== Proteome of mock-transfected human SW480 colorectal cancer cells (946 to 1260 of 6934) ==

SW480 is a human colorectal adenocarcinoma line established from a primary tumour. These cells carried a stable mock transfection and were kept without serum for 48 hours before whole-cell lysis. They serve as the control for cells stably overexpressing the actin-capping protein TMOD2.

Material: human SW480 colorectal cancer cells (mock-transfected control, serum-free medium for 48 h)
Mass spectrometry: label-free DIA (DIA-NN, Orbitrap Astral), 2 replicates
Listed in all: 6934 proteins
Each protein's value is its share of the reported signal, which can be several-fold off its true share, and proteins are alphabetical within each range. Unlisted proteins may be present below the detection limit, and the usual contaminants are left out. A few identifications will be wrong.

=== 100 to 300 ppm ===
ABHD11 (sn-1-specific diacylglycerol lipase ABHD11) [Q8NFV4]; ACAA2 (3-ketoacyl-CoA thiolase, mitochondrial) [P42765]; ACTL6A (Actin-like protein 6A) [O96019]; ADH5 (Alcohol dehydrogenase class-3) [P11766]; ADSL (Adenylosuccinate lyase) [P30566]; ADSS2 (Adenylosuccinate synthetase isozyme 2) [P30520]; AGPS (Alkyldihydroxyacetonephosphate synthase, peroxisomal) [O00116]; AIMP1 (Aminoacyl tRNA synthase complex-interacting multifunctional protein 1) [Q12904]; AK1 (Adenylate kinase isoenzyme 1) [P00568]; AKR1A1 (Aldo-keto reductase family 1 member A1) [P14550]; AKR7A2 (Aflatoxin B1 aldehyde reductase member 2) [O43488]; ALDH9A1 (4-trimethylaminobutyraldehyde dehydrogenase) [P49189]; ANXA11 (Annexin A11) [P50995]; ANXA7 (Annexin A7) [P20073].
AP2A1 (AP-2 complex subunit alpha-1) [O95782]; ARGLU1 (Arginine and glutamate-rich protein 1) [Q9NWB6]; ARL8B (ADP-ribosylation factor-like protein 8B) [Q9NVJ2]; ARMC10 (Armadillo repeat-containing protein 10) [Q8N2F6]; ARPC5L (Actin-related protein 2/3 complex subunit 5-like protein) [Q9BPX5]; ASH1L (Histone-lysine N-methyltransferase ASH1L) [Q9NR48]; ASPH (Aspartyl/asparaginyl beta-hydroxylase) [Q12797]; ATP5ME (ATP synthase F(0) complex subunit e, mitochondrial) [P56385]; ATP5MJ (ATP synthase F(0) complex subunit j, mitochondrial) [P56378]; ATP6V0D1 (V-type proton ATPase subunit d 1) [P61421]; ATP6V1G1 (V-type proton ATPase subunit G 1) [O75348]; ATXN2L (Ataxin-2-like protein) [Q8WWM7]; BAG2 (BAG family molecular chaperone regulator 2) [O95816]; BCAT2 (Branched-chain-amino-acid aminotransferase, mitochondrial) [O15382].
BRIX1 (Ribosome biogenesis protein BRX1 homolog) [Q8TDN6]; C1D (Nuclear nucleic acid-binding protein C1D) [Q13901]; CAPG (Macrophage-capping protein) [P40121]; CBFB (Core-binding factor subunit beta) [Q13951]; CCDC124 (Coiled-coil domain-containing protein 124) [Q96CT7]; CDC5L (Cell division cycle 5-like protein) [Q99459]; CDK2 (Cyclin-dependent kinase 2) [P24941]; CHCHD2 (Coiled-coil-helix-coiled-coil-helix domain-containing protein 2) [Q9Y6H1]; CHMP1A (Charged multivesicular body protein 1a) [Q9HD42]; CIRBP (Cold-inducible RNA-binding protein) [Q14011]; CKAP5 (Cytoskeleton-associated protein 5) [Q14008]; CNDP2 (Cytosolic non-specific dipeptidase) [Q96KP4]; CNPY2 (Protein canopy homolog 2) [Q9Y2B0]; COASY (Bifunctional coenzyme A synthase) [Q13057].
COPB1 (Coatomer subunit beta) [P53618]; COPB2 (Coatomer subunit beta') [P35606]; COPG1 (Coatomer subunit gamma-1) [Q9Y678]; COPS2 (COP9 signalosome complex subunit 2) [P61201]; COPS3 (COP9 signalosome complex subunit 3) [Q9UNS2]; CORO1C (Coronin-1C) [Q9ULV4]; CREB1 (Cyclic AMP-responsive element-binding protein 1) [P16220]; CRYZ (Quinone oxidoreductase) [Q08257]; CSNK1A1 (Casein kinase I isoform alpha) [P48729]; CTNNBL1 (Beta-catenin-like protein 1) [Q8WYA6]; CTPS1 (CTP synthase 1) [P17812]; CUL1 (Cullin-1) [Q13616]; CYBRD1 (Plasma membrane ascorbate-dependent reductase CYBRD1) [Q53TN4]; DCXR (L-xylulose reductase) [Q7Z4W1].
DDX19A (ATP-dependent RNA helicase DDX19A) [Q9NUU7]; DDX23 (Probable ATP-dependent RNA helicase DDX23) [Q9BUQ8]; DDX24 (ATP-dependent RNA helicase DDX24) [Q9GZR7]; DDX27 (Probable ATP-dependent RNA helicase DDX27) [Q96GQ7]; DDX56 (Probable ATP-dependent RNA helicase DDX56) [Q9NY93]; DIS3 (Exosome complex exonuclease RRP44) [Q9Y2L1]; DKC1 (H/ACA ribonucleoprotein complex subunit DKC1) [O60832]; DLD (Dihydrolipoyl dehydrogenase, mitochondrial) [P09622]; DNAJB11 (DnaJ homolog subfamily B member 11) [Q9UBS4]; DNM1 (Dynamin-1) [Q05193]; DNM1L (Dynamin-1-like protein) [O00429]; DNM2 (Dynamin-2) [P50570]; DNM3 (Dynamin-3) [Q9UQ16]; DRG1 (Developmentally-regulated GTP-binding protein 1) [Q9Y295].
DSP (Desmoplakin) [P15924]; EEF1E1 (Eukaryotic translation elongation factor 1 epsilon-1) [O43324]; EIF2A (Eukaryotic translation initiation factor 2A) [Q9BY44]; EMD (Emerin) [P50402]; ENO2 (Gamma-enolase) [P09104]; EPB41L1 (Band 4.1-like protein 1) [Q9H4G0]; EPB41L2 (Band 4.1-like protein 2) [O43491]; EXOSC2 (Exosome complex component RRP4) [Q13868]; EXOSC8 (Exosome complex component RRP43) [Q96B26]; FAM3C (Protein FAM3C) [Q92520]; FDPS (Farnesyl pyrophosphate synthase) [P14324]; FLNC (Filamin-C) [Q14315]; GCN1 (Stalled ribosome sensor GCN1) [Q92616]; GFM1 (Elongation factor G, mitochondrial) [Q96RP9].
GFPT1 (Glutamine--fructose-6-phosphate aminotransferase [isomerizing] 1) [Q06210]; GMPPB (Mannose-1-phosphate guanylyltransferase catalytic subunit beta) [Q9Y5P6]; GNAS (Guanine nucleotide-binding protein G(s) subunit alpha isoforms XLas) [Q5JWF2]; GNL3L (Guanine nucleotide-binding protein-like 3-like protein) [Q9NVN8]; GPS1 (COP9 signalosome complex subunit 1) [Q13098]; GRB2 (Growth factor receptor-bound protein 2) [P62993]; GRPEL1 (GrpE protein homolog 1, mitochondrial) [Q9HAV7]; GRWD1 (Glutamate-rich WD repeat-containing protein 1) [Q9BQ67]; GSR (Glutathione reductase, mitochondrial) [P00390]; GSTZ1 (Maleylacetoacetate isomerase) [O43708]; HK2 (Hexokinase-2) [P52789]; HMGB3 (High mobility group protein B3) [O15347]; HMGN2 (Non-histone chromosomal protein HMG-17) [P05204]; HNRNPDL (Heterogeneous nuclear ribonucleoprotein D-like) [O14979].
HNRNPH2 (Heterogeneous nuclear ribonucleoprotein H2) [P55795]; HNRNPUL1 (Heterogeneous nuclear ribonucleoprotein U-like protein 1) [Q9BUJ2]; HPCAL1 (Hippocalcin-like protein 1) [P37235]; HTATIP2 (Protein HTATIP2) [Q9BUP3]; HUWE1 (E3 ubiquitin-protein ligase HUWE1) [Q7Z6Z7]; IARS2 (Isoleucine--tRNA ligase, mitochondrial) [Q9NSE4]; IDH3B (Isocitrate dehydrogenase [NAD] subunit beta, mitochondrial) [O43837]; IGBP1 (Immunoglobulin-binding protein 1) [P78318]; ILK (Scaffold protein ILK) [Q13418]; IMPA1 (Inositol monophosphatase 1) [P29218]; IPO4 (Importin-4) [Q8TEX9]; ISOC1 (Isochorismatase domain-containing protein 1) [Q96CN7]; ITGA6 (Integrin alpha-6) [P23229]; ITGB1 (Integrin beta-1) [P05556].
IVD (Isovaleryl-CoA dehydrogenase, mitochondrial) [P26440]; KIF5B (Kinesin-1 heavy chain) [P33176]; KPNA4 (Importin subunit alpha-3) [O00629]; LARP1 (La-related protein 1) [Q6PKG0]; LETM1 (Mitochondrial proton/calcium exchanger protein) [O95202]; LIMA1 (LIM domain and actin-binding protein 1) [Q9UHB6]; LRRC47 (Leucine-rich repeat-containing protein 47) [Q8N1G4]; LYPLA1 (Acyl-protein thioesterase 1) [O75608]; MAD2L1 (Mitotic spindle assembly checkpoint protein MAD2A) [Q13257]; MAGT1 (Dolichyl-diphosphooligosaccharide--protein glycosyltransferase subunit MAGT1) [Q9H0U3]; MANF (Mesencephalic astrocyte-derived neurotrophic factor) [P55145]; MAP2K2 (Dual specificity mitogen-activated protein kinase kinase 2) [P36507]; MAP2K3 (Dual specificity mitogen-activated protein kinase kinase 3) [P46734]; MEPCE (7SK snRNA methylphosphate capping enzyme) [Q7L2J0].
MIF (Macrophage migration inhibitory factor) [P14174]; MKI67 (Proliferation marker protein Ki-67) [P46013]; MOGS (Mannosyl-oligosaccharide glucosidase) [Q13724]; MRPL45 (Large ribosomal subunit protein mL45) [Q9BRJ2]; MRPS22 (Small ribosomal subunit protein mS22) [P82650]; MRPS26 (Small ribosomal subunit protein mS26) [Q9BYN8]; MRPS5 (Small ribosomal subunit protein uS5m) [P82675]; MRPS6 (Small ribosomal subunit protein bS6m) [P82932]; MTA2 (Metastasis-associated protein MTA2) [O94776]; MTAP (S-methyl-5'-thioadenosine phosphorylase) [Q13126]; MTCH2 (Mitochondrial carrier homolog 2) [Q9Y6C9]; MTDH (Protein LYRIC) [Q86UE4]; MTREX (Exosome RNA helicase MTR4) [P42285]; MYDGF (Myeloid-derived growth factor) [Q969H8].
MYG1 (MYG1 exonuclease) [Q9HB07]; MYO1C (Unconventional myosin-Ic) [O00159]; NAA10 (N-alpha-acetyltransferase 10) [P41227]; NAE1 (NEDD8-activating enzyme E1 regulatory subunit) [Q13564]; NAGK (N-acetyl-D-glucosamine kinase) [Q9UJ70]; NAPA (Alpha-soluble NSF attachment protein) [P54920]; NCAPD2 (Condensin complex subunit 1) [Q15021]; NCBP2 (Nuclear cap-binding protein subunit 2) [P52298]; NCLN (BOS complex subunit NCLN) [Q969V3]; NDUFAF2 (NADH dehydrogenase [ubiquinone] 1 alpha subcomplex assembly factor 2) [Q8N183]; NDUFB10 (NADH dehydrogenase [ubiquinone] 1 beta subcomplex subunit 10) [O96000]; NDUFB3 (NADH dehydrogenase [ubiquinone] 1 beta subcomplex subunit 3) [O43676]; NDUFS1 (NADH-ubiquinone oxidoreductase 75 kDa subunit, mitochondrial) [P28331]; NDUFS2 (NADH dehydrogenase [ubiquinone] iron-sulfur protein 2, mitochondrial) [O75306].
NDUFS3 (NADH dehydrogenase [ubiquinone] iron-sulfur protein 3, mitochondrial) [O75489]; NDUFS7 (NADH dehydrogenase [ubiquinone] iron-sulfur protein 7, mitochondrial) [O75251]; NDUFV1 (NADH dehydrogenase [ubiquinone] flavoprotein 1, mitochondrial) [P49821]; NHERF1 (Na(+)/H(+) exchange regulatory cofactor NHE-RF1) [O14745]; NIP7 (60S ribosome subunit biogenesis protein NIP7 homolog) [Q9Y221]; NOC2L (Nucleolar complex protein 2 homolog) [Q9Y3T9]; NOC3L (Nucleolar complex protein 3 homolog) [Q8WTT2]; NSDHL (Sterol-4-alpha-carboxylate 3-dehydrogenase, decarboxylating) [Q15738]; NUMA1 (Nuclear mitotic apparatus protein 1) [Q14980]; NUP133 (Nuclear pore complex protein Nup133) [Q8WUM0]; NUP205 (Nuclear pore complex protein Nup205) [Q92621]; NUP214 (Nuclear pore complex protein Nup214) [P35658]; NUP85 (Nuclear pore complex protein Nup85) [Q9BW27]; NUP88 (Nuclear pore complex protein Nup88) [Q99567].
NUP98 (Nuclear pore complex protein Nup98-Nup96) [P52948]; NXF1 (Nuclear RNA export factor 1) [Q9UBU9]; OAT (Ornithine aminotransferase, mitochondrial) [P04181]; OGA (Protein O-GlcNAcase) [O60502]; OPA1 (Dynamin-like GTPase OPA1, mitochondrial) [O60313]; OTUB1 (Ubiquitin thioesterase OTUB1) [Q96FW1]; OXR1 (Oxidation resistance protein 1) [Q8N573]; PABPN1 (Polyadenylate-binding protein 2) [Q86U42]; PACSIN2 (Protein kinase C and casein kinase substrate in neurons protein 2) [Q9UNF0]; PBDC1 (Protein PBDC1) [Q9BVG4]; PCK2 (Phosphoenolpyruvate carboxykinase [GTP], mitochondrial) [Q16822]; PCYOX1 (Prenylcysteine oxidase 1) [Q9UHG3]; PCYT1A (Choline-phosphate cytidylyltransferase A) [P49585]; PDLIM7 (PDZ and LIM domain protein 7) [Q9NR12].
PDXK (Pyridoxal kinase) [O00764]; PEPD (Xaa-Pro dipeptidase) [P12955]; PES1 (Pescadillo homolog) [O00541]; PFAS (Phosphoribosylformylglycinamidine synthase) [O15067]; PFKM (ATP-dependent 6-phosphofructokinase, muscle type) [P08237]; PGAM5 (Serine/threonine-protein phosphatase PGAM5, mitochondrial) [Q96HS1]; PGLS (6-phosphogluconolactonase) [O95336]; PGM1 (Phosphoglucomutase-1) [P36871]; PITPNB (Phosphatidylinositol transfer protein beta isoform) [P48739]; PLIN3 (Perilipin-3) [O60664]; PLOD3 (Multifunctional procollagen lysine hydroxylase and glycosyltransferase LH3) [O60568]; PLPBP (Pyridoxal phosphate homeostasis protein) [O94903]; PLS1 (Plastin-1) [Q14651]; PMPCB (Mitochondrial-processing peptidase subunit beta) [O75439].
PNN (Pinin) [Q9H307]; PODXL (Podocalyxin) [O00592]; POFUT1 (GDP-fucose protein O-fucosyltransferase 1) [Q9H488]; POLR1C (DNA-directed RNA polymerases I and III subunit RPAC1) [O15160]; PPID (Peptidyl-prolyl cis-trans isomerase D) [Q08752]; PPME1 (Protein phosphatase methylesterase 1) [Q9Y570]; PPP3CA (Protein phosphatase 3 catalytic subunit alpha) [Q08209]; PREB (Guanine nucleotide-exchange factor SEC12) [Q9HCU5]; PRMT5 (Protein arginine N-methyltransferase 5) [O14744]; PRPF38B (Pre-mRNA-splicing factor 38B) [Q5VTL8]; PRPF40A (Pre-mRNA-processing factor 40 homolog A) [O75400]; PRPF6 (Pre-mRNA-processing factor 6) [O94906]; PRRC2B (Protein PRRC2B) [Q5JSZ5]; PSAP (Prosaposin) [P07602].
PSMF1 (Proteasome inhibitor PI31 subunit) [Q92530]; PTPA (Serine/threonine-protein phosphatase 2A activator) [Q15257]; PTPN21 (Tyrosine-protein phosphatase non-receptor type 21) [Q16825]; RAB11FIP1 (Rab11 family-interacting protein 1) [Q6WKZ4]; RAB21 (Ras-related protein Rab-21) [Q9UL25]; RAB2A (Ras-related protein Rab-2A) [P61019]; RAB5B (Ras-related protein Rab-5B) [P61020]; RAC2 (Ras-related C3 botulinum toxin substrate 2) [P15153]; RBM39 (RNA-binding protein 39) [Q14498]; RCC1 (Regulator of chromosome condensation) [P18754]; RDX (Radixin) [P35241]; RELA (Transcription factor p65) [Q04206]; RNF123 (E3 ubiquitin-protein ligase RNF123) [Q5XPI4]; RPL19 (Large ribosomal subunit protein eL19) [P84098].
RPL37A (Large ribosomal subunit protein eL43) [P61513]; RPRD1B (Regulation of nuclear pre-mRNA domain-containing protein 1B) [Q9NQG5]; RPS6KA1 (Ribosomal protein S6 kinase alpha-1) [Q15418]; RRP1 (Ribosomal RNA processing protein 1 homolog A) [P56182]; RRP1B (Ribosomal RNA processing protein 1 homolog B) [Q14684]; RTRAF (RNA transcription, translation and transport factor protein) [Q9Y224]; SAFB (Scaffold attachment factor B1) [Q15424]; SAMM50 (Sorting and assembly machinery component 50 homolog) [Q9Y512]; SAP18 (Histone deacetylase complex subunit SAP18) [O00422]; SART1 (U4/U6.U5 tri-snRNP-associated protein 1) [O43290]; SCARB2 (Lysosome membrane protein 2) [Q14108]; SEC22B (Vesicle-trafficking protein SEC22b) [O75396]; SEPTIN11 (Septin-11) [Q9NVA2]; SERPINB1 (Leukocyte elastase inhibitor) [P30740].
SF3A2 (Splicing factor 3A subunit 2) [Q15428]; SFXN3 (Sideroflexin-3) [Q9BWM7]; SH2D3A (SH2 domain-containing protein 3A) [Q9BRG2]; SH3KBP1 (SH3 domain-containing kinase-binding protein 1) [Q96B97]; SLC25A1 (Tricarboxylate transport protein, mitochondrial) [P53007]; SLC25A12 (Electrogenic aspartate/glutamate antiporter SLC25A12, mitochondrial) [O75746]; SLC7A1 (High affinity cationic amino acid transporter 1) [P30825]; SLIT1 (Slit homolog 1 protein) [O75093]; SLX9 (Ribosome biogenesis protein SLX9 homolog) [Q9NSI2]; SMC2 (Structural maintenance of chromosomes protein 2) [O95347]; SMC3 (Structural maintenance of chromosomes protein 3) [Q9UQE7]; SMS (Spermine synthase) [P52788]; SMYD5 (Protein-lysine N-trimethyltransferase SMYD5) [Q6GMV2]; SNRNP40 (U5 small nuclear ribonucleoprotein 40 kDa protein) [Q96DI7].
SNRPA (U1 small nuclear ribonucleoprotein A) [P09012]; SNRPB (Small nuclear ribonucleoprotein-associated proteins B and B') [P14678]; SNW1 (SNW domain-containing protein 1) [Q13573]; SNX12 (Sorting nexin-12) [Q9UMY4]; SNX2 (Sorting nexin-2) [O60749]; SNX6 (Sorting nexin-6) [Q9UNH7]; SNX9 (Sorting nexin-9) [Q9Y5X1]; SPR (Sepiapterin reductase) [P35270]; SRP68 (Signal recognition particle subunit SRP68) [Q9UHB9]; SRPRA (Signal recognition particle receptor subunit alpha) [P08240]; SRRM2 (Serine/arginine repetitive matrix protein 2) [Q9UQ35]; SRSF11 (Serine/arginine-rich splicing factor 11) [Q05519]; SRSF5 (Serine/arginine-rich splicing factor 5) [Q13243]; STAT1 (Signal transducer and activator of transcription 1-alpha/beta) [P42224].
STK26 (Serine/threonine-protein kinase 26) [Q9P289]; STT3A (Dolichyl-diphosphooligosaccharide--protein glycosyltransferase subunit STT3A) [P46977]; STXBP1 (Syntaxin-binding protein 1) [P61764]; SUPT5H (Transcription elongation factor SPT5) [O00267]; TAP2 (Antigen peptide transporter 2) [Q03519]; TAPBP (Tapasin) [O15533]; TBRG4 (FAST kinase domain-containing protein 4) [Q969Z0]; TCERG1 (Transcription elongation regulator 1) [O14776]; TECR (Very-long-chain enoyl-CoA reductase) [Q9NZ01]; TFAM (Transcription factor A, mitochondrial) [Q00059]; TFG (Protein TFG) [Q92734]; TGFB1I1 (Transforming growth factor beta-1-induced transcript 1 protein) [O43294]; THRAP3 (Thyroid hormone receptor-associated protein 3) [Q9Y2W1]; TIMM44 (Mitochondrial import inner membrane translocase subunit TIM44) [O43615].
TJP1 (Tight junction protein 1) [Q07157]; TM9SF2 (Transmembrane 9 superfamily member 2) [Q99805]; TM9SF3 (Transmembrane 9 superfamily member 3) [Q9HD45]; TMED4 (Transmembrane emp24 domain-containing protein 4) [Q7Z7H5]; TMED5 (Transmembrane emp24 domain-containing protein 5) [Q9Y3A6]; TMED7 (Transmembrane emp24 domain-containing protein 7) [Q9Y3B3]; TMEM33 (Transmembrane protein 33) [P57088]; TMEM43 (Transmembrane protein 43) [Q9BTV4]; TOMM70 (Mitochondrial import receptor subunit TOM70) [O94826]; TOR1AIP1 (Torsin-1A-interacting protein 1) [Q5JTV8]; TPP2 (Tripeptidyl-peptidase 2) [P29144]; TRIP11 (Thyroid receptor-interacting protein 11) [Q15643]; TSFM (Elongation factor Ts, mitochondrial) [P43897]; TWF1 (Twinfilin-1) [Q12792].
TXLNA (Alpha-taxilin) [P40222]; UBE2E3 (Ubiquitin-conjugating enzyme E2 E3) [Q969T4]; UBE2Z (Ubiquitin-conjugating enzyme E2 Z) [Q9H832]; UFD1 (Ubiquitin recognition factor in ER-associated degradation protein 1) [Q92890]; UMPS (Uridine 5'-monophosphate synthase) [P11172]; UPF1 (Regulator of nonsense transcripts 1) [Q92900]; UQCRFS1 (Cytochrome b-c1 complex subunit Rieske, mitochondrial) [P47985]; USP39 (Ubiquitin carboxyl-terminal hydrolase 39) [Q53GS9]; VAPB (Vesicle-associated membrane protein-associated protein B/C) [O95292]; VPS29 (Vacuolar protein sorting-associated protein 29) [Q9UBQ0]; VPS35 (Vacuolar protein sorting-associated protein 35) [Q96QK1]; VRK1 (Serine/threonine-protein kinase VRK1) [Q99986]; VTA1 (Vacuolar protein sorting-associated protein VTA1 homolog) [Q9NP79]; WDR12 (Ribosome biogenesis protein WDR12) [Q9GZL7].
XPO5 (Exportin-5) [Q9HAV4]; XPO7 (Exportin-7) [Q9UIA9]; YBX3 (Y-box-binding protein 3) [P16989]; YTHDF3 (YTH domain-containing family protein 3) [Q7Z739]; ZC3H15 (Zinc finger CCCH domain-containing protein 15) [Q8WU90]; ZMPSTE24 (CAAX prenyl protease 1 homolog) [O75844]; ZRANB2 (Zinc finger Ran-binding domain-containing protein 2) [O95218].